# Neurospora crassa un-4 Mitochondrial import inner membrane translocase subunit tim16

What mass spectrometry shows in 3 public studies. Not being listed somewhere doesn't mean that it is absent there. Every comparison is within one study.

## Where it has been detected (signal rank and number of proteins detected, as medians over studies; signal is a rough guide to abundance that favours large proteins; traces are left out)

mycelium; rank 1600 of 3600 (1 study)
cultured cells; rank 1600 of 3200 (2 studies, 1400 to 1900)
conidia; rank 1700 of 3600 (1 study)